## RTN4RL2 – Reticulon-4 receptor-like 2, Homo sapiens

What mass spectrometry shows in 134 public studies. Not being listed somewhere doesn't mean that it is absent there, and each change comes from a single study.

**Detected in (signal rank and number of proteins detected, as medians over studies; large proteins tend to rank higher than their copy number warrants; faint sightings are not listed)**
* bronchial epithelial cells  #280 of 3700 (1 study)
* urine  #340 of 1100 (11 studies, middle half 260 to 420)
* cerebrospinal fluid  #350 of 860 (19 studies, middle half 310 to 400)
* blood serum  #290 of 520 (1 study)
* thyroid  #570 of 1900 (3 studies, 300 to 710)
* A549-ACE2 cells (Homo sapiens with Severe acute respiratory syndrome-related coronavirus)  #990 of 5700 (1 study)
* blood plasma  #390 of 750 (2 studies, 260 to 530)
* thyroid gland  #1100 of 4100 (2 studies, 930 to 1200)
* A549 cells (Homo sapiens with Influenza B virus)  #1500 of 5300 (1 study)
* perirhinal cortex  #1500 of 4900 (1 study)
* bile  #960 of 2000 (2 studies, 900 to 1000)
* temporal cortex  #1700 of 4800 (2 studies, 1400 to 2000)
* cerebral cortex  #1800 of 5500 (5 studies, 1700 to 3800)
* amniotic fluid  #1000 of 1700 (2 studies, 1000 to 1100)
* A549 cells (Homo sapiens with Severe acute respiratory syndrome coronavirus 2)  #1600 of 3600 (1 study)
* white matter  #2300 of 6900 (1 study)
* A549-ACE2 cells  #2200 of 6000 (2 studies, 1100 to 3200)
* A549-ACE2 cells (Homo sapiens with Severe acute respiratory syndrome coronavirus 2)  #2200 of 6000 (2 studies, 960 to 3500)
* CA1 region of hippocampus  #2100 of 5300 (1 study)
* motor cortex  #1600 of 3000 (1 study)
* entorhinal cortex  #2200 of 4800 (1 study)
* hippocampus  #2200 of 4800 (3 studies, 2000 to 2800)
* A549 cells (Homo sapiens with Simian adenovirus Y25 with Severe acute respiratory syndrome coronavirus 2)  #2500 of 6400 (1 study)
* A549 cells  #2800 of 6900 (9 studies, middle half 1900 to 3200)
* COR-L24 cells  #3200 of 8500 (1 study)
* frontal cortex  #2600 of 5500 (2 studies, 2400 to 2800)
* middle temporal gyrus  #2000 of 3200 (1 study)
* Merkel cell carcinoma xenograft tumor (Homo sapiens with Mus musculus)  #3700 of 11000 (1 study)
* A549 cells (Homo sapiens with Human adenovirus C serotype 5)  #2700 of 5600 (1 study)
* premotor cortex  #2200 of 3700 (1 study)
* brain  #2700 of 5100 (3 studies, 2500 to 3500)
* prefrontal cortex  #3500 of 8500 (1 study)
* MDA-MB-231 cells  #3900 of 9500 (2 studies, 1400 to 6400)
* induced neurons  #3500 of 7600 (3 studies, 3100 to 5300)
* iPSC-derived neurons  #3400 of 6800 (4 studies, 2700 to 4400)
* D283 Med cells  #4200 of 9600 (1 study)
* A549 cells (Homo sapiens with Influenza A virus)  #4800 of 8600 (1 study)
* medulloblastoma  #5000 of 8200 (1 study)
* medulloblastoma tumor  #5000 of 8300 (1 study)
* HAP1 cells  #4900 of 7800 (2 studies, 4600 to 5300)
* JJN-3 cells  #5100 of 8400 (1 study)
* iPSC-derived dopaminergic neurons  #5300 of 8800 (1 study)
* NCI-H660 cells  #5500 of 9500 (1 study)
* HCT116 cells  #5300 of 8300 (1 study)
* HT-1080 cells  #5400 of 8900 (1 study)
* iPSC-derived neural cells  #5400 of 8300 (1 study)
* U2OS cells  #5800 of 9300 (2 studies, 5500 to 6100)
* cerebral organoids  #5400 of 7800 (1 study)

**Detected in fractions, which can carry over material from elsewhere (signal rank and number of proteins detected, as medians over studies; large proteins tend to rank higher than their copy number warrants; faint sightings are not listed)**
* Jurkat cells, SMA-resistant membranes  #120 of 1500 (1 study)
* PANC-1 cells, cell surface  #260 of 1400 (1 study)
* REH cells, cell surface  #390 of 2300 (1 study)
* MIA PaCa-2 cells, culture medium  #270 of 1100 (1 study)
* urine, extracellular vesicles  #440 of 2700 (3 studies, 260 to 500)
* blood plasma, depleted of abundant proteins  #410 of 2000 (2 studies, 240 to 590)
* cerebrospinal fluid, bead-enriched fraction  #360 of 1500 (1 study)
* angular gyrus, sarkosyl-insoluble fraction  #970 of 4000 (1 study)

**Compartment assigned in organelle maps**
* plasma membrane  iNeurons, A549 cells

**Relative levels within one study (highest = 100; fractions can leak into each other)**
* SUM149PT cells 100, MDA-MB-157 cells 68, HCC1143 cells 47, BT-20 cells 34, down to HCC38 cells 26
* REH cells cell surface 100, TOM-1 cells cell surface 19, BEL-1 cells cell surface 3, RS4;11 cells cell surface 3
* COG-LL-355h cells 100, REH cells 78, 697 cells 76, MHH-CALL-4 cells 69, down to COG-LL-394h cells 9
* COR-L24 cells 100, KYSE-270 cells 9, TT cells 2
* stromal vascular fraction 100, white adipose tissue 61

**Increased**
* NS1 G184R vs NS1 G184 virus (dsRNA-binding mutant, F103/M106 background) — human A549 cells — 2.2-fold (n=6)
* 3D culture vs 2D adherent culture, control shGFP cells — human A673 Ewing sarcoma cells — 1.4-fold (n=3)
* TGS1 knockdown vs control shRNA — human acute myeloid leukaemia cells — quantified only in TGS1 knockdown (n=3)
* cortical organoids (IDMA medium) vs undifferentiated iPSCs — 10-week cortical organoids differentiated from human induced pluripotent stem cells vs human induced pluripotent stem cells (UCLiOO017-A-1 line) — quantified only in IDMA organoid (n=3)
* cortical organoids (BrainPhys medium) vs undifferentiated iPSCs — 10-week cortical organoids differentiated from human induced pluripotent stem cells vs human induced pluripotent stem cells (UCLiOO017-A-1 line) — quantified only in BrainPhys organoid (n=3)
* 14 days of differentiation (PBS) vs undifferentiated — human neural stem cells differentiated in culture for 14 days vs human neural stem cells in culture — 3.9-fold (n=3)
* chronic heat stress 39 °C for 1 day vs 37 °C, wild type — human HEK293T cells — 1.7-fold (n=3)
* chronic heat stress 39 °C for 4 days vs 37 °C, wild type — human HEK293T cells — 2.4-fold (n=3)
* 14 days on 3D PDMS scaffolds vs day 0 — CD34-positive hematopoietic stem cells from mobilized peripheral blood of healthy donors, expanded in vitro — 2-fold (n=4)
* Ngn2-induced neurons (18 days) vs hiPSCs — human hiPSC-derived Ngn2-induced neurons vs human hiPSCs — 18-fold (n=2)
* day 1 vs day 0 of neuronal differentiation — H9 human embryonic stem cells differentiating into induced neurons by NGN2 induction — 3.4-fold (n=2)
* day 2 vs day 0 of neuronal differentiation — H9 human embryonic stem cells differentiating into induced neurons by NGN2 induction — 4.4-fold (n=2)
* day 4 vs day 0 of neuronal differentiation — H9 human embryonic stem cells differentiating into induced neurons by NGN2 induction — 7-fold (n=2)
* day 6 vs day 0 of neuronal differentiation — H9 human embryonic stem cells differentiating into induced neurons by NGN2 induction — 7.8-fold (n=2); this study has 3 more such comparisons
* iPSC 201B7 vs parental dermal fibroblasts — human induced pluripotent stem cells 201B7 vs human dermal fibroblasts HDF1388 in culture — quantified only in iPSC (n=3)
* day 7 of neuronal differentiation vs undifferentiated iPSCs — human KOLF2.1J iPSCs differentiated into neurons in culture — 6.4-fold (n=5)
* day 10 of neuronal differentiation vs undifferentiated iPSCs — human KOLF2.1J iPSCs differentiated into neurons in culture — 7.9-fold (n=5)
* day 14 of neuronal differentiation vs undifferentiated iPSCs — human KOLF2.1J iPSCs differentiated into neurons in culture — 8.6-fold (n=5)
* day 21 of neuronal differentiation vs undifferentiated iPSCs — human KOLF2.1J iPSCs differentiated into neurons in culture — 8.3-fold (n=5)
* day 28 of neuronal differentiation vs undifferentiated iPSCs — human KOLF2.1J iPSCs differentiated into neurons in culture — 4.6-fold (n=5)
* day 15 of differentiation vs day 0, wild type — human LUHMES cells differentiated towards neurons in culture — 2.9-fold (n=3)
* ONECUT2 induction with doxycycline vs uninduced — human NCI-H510 small cell lung cancer cells with doxycycline-inducible ONECUT2 — 26-fold (n=4)
* TA shRNA knockdown vs no knockdown, both with doxycycline for 9 days — human WaGa Merkel cell carcinoma cells — 2.9-fold (n=3)

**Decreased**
* MDM2 knockout vs non-targeting control, both infected with SARS-CoV-2 — human A549 lung adenocarcinoma cells expressing ACE2 and H2B-mRFP, infected with SARS-CoV-2 — 1.6-fold (n=4)
* RTCB knockout vs non-targeting control, both pre-treated with interferon alpha — human A549 lung adenocarcinoma cells pre-treated with interferon alpha — 1.7-fold (n=4)
* bleomycin (60 ug/mL, 72 h) vs DMSO control — human A549 lung adenocarcinoma cells — 1.6-fold (n=5)
* term vs second trimester gestation — extracellular vesicles isolated from human amniotic fluid — quantified only in Second trimester (n=6)
* COVID-19 patients vs healthy controls — high-abundance-protein-depleted serum from adult humans — 1.3-fold (n=7)
* COX6B1 knockout vs wild type — human HEK293 cells — quantified only in Wild type (n=3)
* 10 µM DUBTAC A1 (48 h) vs DMSO — human Huh7 cells — 2.9-fold (n=3)
* squamous cell carcinoma vs adenocarcinoma — early-stage non-small cell lung cancer tumours — 1.4-fold (n=32)
* postoperative leakage vs no leakage, day 3 after surgery — postoperative abdominal drain fluid from patients after pancreatic surgery — 1.9-fold (n=14)
* semantic dementia vs non-demented controls — laser-microdissected grey matter of temporal cortex from human post-mortem brain — 2.1-fold (n=22)
* CKD stage 3 vs healthy controls — urine of adult people — 8.1-fold (n=6)
* CKD stage 5 vs healthy controls — urine of adult people — 40-fold (n=6)
* CKD stage 5 vs CKD stage 1 — urine of adult people — 17-fold (n=9)
* recipients 4 weeks after transplantation vs donors before transplantation — urine of people in living kidney transplantation — 3-fold (n=23)

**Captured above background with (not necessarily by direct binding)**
* HA-ATL3 pull-down vs HA tag alone, mock-infected — anti-HA pull-downs from human A549 cells constitutively expressing HA-tagged proteins — 2.2-fold (n=4)
* HA-calnexin pull-down vs HA tag alone, mock-infected — anti-HA pull-downs from human A549 cells constitutively expressing HA-tagged proteins — 6800-fold (n=4)
* TLR7 probe vs IgG control — streptavidin pull-downs of cell-surface proximity-labelled human MEL562 melanoma cells — quantified only in TLR7 probe (n=3)
* endocytosed biotinylated capture vs control capture, hypoxia — streptavidin pull-downs from patient-derived glioblastoma culture U3047MG — quantified only in Endocytosed hypoxia (n=3)

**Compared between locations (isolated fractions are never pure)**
* isolated cerebral vessels vs bulk cortical tissue — cortical brain tissue of healthy adult humans — 2.3-fold lower (n=4)
* extracellular vesicles vs input CSF — Homo sapiens cerebrospinal fluid — 4.7-fold lower (n=2, technical repeats)
* whole adipose tissue vs stromal vascular fraction — Homo sapiens — 1.5-fold lower (n=7)